## HNRNPA1 (Heterogeneous nuclear ribonucleoprotein A1), Bos taurus

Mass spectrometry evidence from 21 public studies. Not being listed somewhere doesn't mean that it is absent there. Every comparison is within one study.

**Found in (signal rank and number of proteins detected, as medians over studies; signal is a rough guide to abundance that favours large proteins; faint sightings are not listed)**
* anterior pituitary: #88 of 3800 (1 study)
* granulosa cells: #100 of 4100 (1 study)
* cumulus cells: #84 of 2100 (1 study)
* corpus luteum: #80 of 1700 (1 study)
* rumen epithelium: #140 of 3000 (1 study)
* myoblasts: #200 of 4800 (1 study)
* oocytes: #87 of 560 (1 study)
* testis: #250 of 4400 (1 study)
* blastocyst: #170 of 2200 (2 studies, 120 to 230)
* MDBK cells: #220 of 3100 (1 study)
* MDBK cells (Bos taurus with Caprine alphaherpesvirus 1): #260 of 3100 (1 study)
* arcuate nucleus: #390 of 4300 (1 study)
* milk somatic cells: #370 of 1500 (1 study)
* kidney: #730 of 5200 (1 study)
* submandibular gland: #690 of 3100 (1 study)
* vitreous humor: #460 of 1200 (1 study)
* cerebral cortex: #510 of 1200 (1 study)
* embryo: #990 of 1700 (1 study)
* 8-12 cell embryo: #1000 of 1600 (1 study)

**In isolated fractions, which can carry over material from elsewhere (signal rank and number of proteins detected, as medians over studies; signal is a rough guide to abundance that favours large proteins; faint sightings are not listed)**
* BL20 cells, extracellular vesicles (Bos taurus with Theileria annulata): #100 of 810 (1 study)
* endometrium, decellularized extracellular matrix: #300 of 1900 (1 study)
* oviduct, decellularized extracellular matrix: #460 of 2500 (1 study)
* ovarian cortex, decellularized extracellular matrix: #480 of 1900 (1 study)
* ovarian medulla, decellularized extracellular matrix: #540 of 2200 (1 study)

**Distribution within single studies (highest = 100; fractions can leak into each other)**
* blastocyst 100, 8-12 cell embryo 18, 4-6 cell embryo 12

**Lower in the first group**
* culture medium of knee articular cartilage explants from 1-2-week-old calves | mechanical injury vs uninjured | 1.9-fold (n=3)
* corpus luteum of German Fleckvieh dairy cows | pregnancy month >7 vs month 1-2 | 1.6-fold (n=8)
* primary bovine myoblast lines derived from skeletal muscle and expanded in culture | conventional differentiation medium vs undifferentiated myoblasts in myoblast medium | 1.8-fold (n=2)